**Mycolicibacterium smegmatis MSMEG_4757, Fatty acid synthase**

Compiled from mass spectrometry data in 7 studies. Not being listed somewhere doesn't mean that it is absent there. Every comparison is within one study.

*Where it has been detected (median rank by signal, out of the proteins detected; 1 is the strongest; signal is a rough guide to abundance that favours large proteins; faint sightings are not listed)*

cultured cells	#73 of 2800 (7 studies, 4 to 690)

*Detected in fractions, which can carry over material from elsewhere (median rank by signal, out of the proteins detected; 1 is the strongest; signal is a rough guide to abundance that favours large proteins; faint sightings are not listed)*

cultured cells, ribosomes	#24 of 3100 (1 study)

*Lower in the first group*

Mycolicibacterium smegmatis MC2 155 cultures grown in 7H9 medium; heat shock 45 °C for 3 h vs 37 °C, wild type: 1.7-fold (n=3)